Title: 3-Phosphonooxypyruvic acid

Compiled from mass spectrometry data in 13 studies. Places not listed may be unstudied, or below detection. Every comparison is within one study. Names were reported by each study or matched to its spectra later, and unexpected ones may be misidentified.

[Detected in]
• lung (Mus musculus)	2 studies
• bone marrow-derived macrophages (Mus musculus)	2 studies
• cultured cells (Escherichia coli)	1 study
• MCF7 cells (Homo sapiens)	1 study
• induced neurons (Homo sapiens)	1 study
• red blood cells (Mus musculus)	1 study
• feces (Mus musculus)	1 study
• liver (Mus musculus)	1 study
• duodenum (Mus musculus)	1 study
• brain (Mus musculus)	1 study
• skeletal muscle (tibialis anterior) (Mus musculus)	1 study
• skeletal muscle (upper arm) (Mus musculus)	1 study
• hippocampus (Mus musculus)	1 study
• peripheral blood mononuclear cells (Mus musculus)	1 study
• spleen macrophages (Mus musculus)	1 study
• liver macrophages (Mus musculus)	1 study
• CAR-T cells (Mus musculus)	1 study
• spleen (Mus musculus)	1 study
• bone marrow-derived macrophages (Mus musculus with Escherichia coli)	1 study
• blood plasma (Mus musculus)	1 study
• liver (Rattus norvegicus)	1 study

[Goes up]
• pregnancy day 18-20 vs nulliparous — liver of female rats — 1.7× (n=6)